**SPF1 (Ion-transporting P-type ATPase), Candida albicans**

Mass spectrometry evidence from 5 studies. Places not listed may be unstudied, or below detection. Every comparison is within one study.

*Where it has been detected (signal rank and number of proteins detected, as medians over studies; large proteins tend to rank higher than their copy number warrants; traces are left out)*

- cultured cells | #730 of 3600 (3 studies, 370 to 1100)
- bone marrow-derived macrophages (Mus musculus with Candida albicans) | #2100 of 9300 (1 study)

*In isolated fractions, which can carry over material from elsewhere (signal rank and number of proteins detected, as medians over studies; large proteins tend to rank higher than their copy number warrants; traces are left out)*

- cultured cells, mitochondria | #86 of 2000 (1 study)

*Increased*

- Candida albicans SC5314 cells | Lee medium vs YNB minimal medium | 1.7x (n=4)